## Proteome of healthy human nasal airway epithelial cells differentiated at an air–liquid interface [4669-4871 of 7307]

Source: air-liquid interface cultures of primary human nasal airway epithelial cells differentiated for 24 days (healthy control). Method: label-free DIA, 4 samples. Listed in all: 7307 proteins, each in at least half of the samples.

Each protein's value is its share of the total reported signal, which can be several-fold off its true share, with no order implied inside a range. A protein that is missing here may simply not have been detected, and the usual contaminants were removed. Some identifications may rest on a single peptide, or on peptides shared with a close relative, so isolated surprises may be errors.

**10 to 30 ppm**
• AASDHPPT
• ADA
• ADCY6
• AHCTF1
• AHDC1
• AIG1
• AKAP14
• ALDH1B1
• ALG12
• AMZ2
• ANKRD13A
• ARHGAP8
• ARHGEF18
• ARK2N
• ARMC9
• ARSB
• ATAT1
• ATXN3
• B9D2
• BABAM2
• BAG5
• BBS9
• BMP2K
• BOP1
• BRD3
• C5orf22
• CBFB
• CBLN4
• CC2D2A
• CCDC25
• CD276
• CDAN1
• CDC16
• CDC23
• CDC42EP5
• CDHR3
• CDK5RAP1
• CEACAM1
• CEP192
• CLDN16
• CNNM4
• CNOT6L
• COA1
• COA4
• CRELD2
• CRNKL1
• CRYBG2
• CRYZL1
• CTR9
• CUL7
• CYP2W1
• CYP51A1
• DDX27
• DDX56
• DHX36
• DIS3L2
• DLG5
• DNAAF6
• DNAJC1
• DPYSL2
• DRC7
• DVL2
• EEF2K
• EIF4EBP1
• ELOA
• ELP2
• EPHB2
• ERCC2
• FAM20B
• FBLN2
• FCHO2
• FCSK
• FGFR3
• FHOD1
• FKRP
• FNDC3A
• FOXE1
• GID8
• GLT8D1
• GPATCH8
• GRWD1
• GTF2H4
• HDGFL3
• HEATR1
• HLA-DMB
• HMOX1
• IDO1
• IFI35
• IFIT3
• IMPA2
• INPP5B
• INTS14
• ISCU
• IVNS1ABP
• KLK11
• KRR1
• LEO1
• LLPH
• MACC1
• MAD2L1
• MANSC1
• MAP2K1
• MED1
• MED13
• MED18
• MEMO1
• METTL15
• MICU2
• MLF2
• MLLT1
• MON2
• NGLY1
• NSMCE3
• NT5C3A
• OARD1
• OS9
• OTUD7B
• PAF1
• PANK2
• PARVA
• PAWR
• PAXBP1
• PCDH7
• PDE4DIP
• PDE6D
• PEX11G
• PIBF1
• PIGO
• PLA2G4A
• PLEKHG7
• PLEKHO2
• PLSCR3
• PNKD
• POGZ
• POLR2L
• POP7
• PPP3CB
• PPP4R3B
• PRAG1
• PRCC
• PRKAB1
• PTPN3
• PUM3
• RAB24
• RAB6B
• RABEPK
• RNF5
• RPS6KA4
• RPS6KB2
• RTN1
• RUFY3
• SAP30L
• SARAF
• SBNO1
• SETD7
• SETMAR
• SFXN4
• SGPP2
• SH3YL1
• SLC1A4
• SLC26A2
• SLC35A3
• SLC37A4
• SLC7A6
• SURF6
• TAB1
• TACC1
• TCP11L2
• TEKT4
• TGFBI
• TGFBRAP1
• TMED1
• TMEM106B
• TMEM177
• TMEM184C
• TMEM223
• TRIAP1
• TRPM6
• TTC22
• TUBB3
• TUBGCP6
• TXLNB
• UAP1L1
• UBE2D1/UBE2D4
• UBE2F
• UBR5
• USP15
• USP40
• UTP18
• VHL
• VMAC
• VSTM2L
• WDR26
• WDR3
• WDR38
• WRAP53
• ZDHHC13
• ZMAT2
• ZMYM2
• ZNF579
• ZNF592
• ZNF609
• ZSCAN18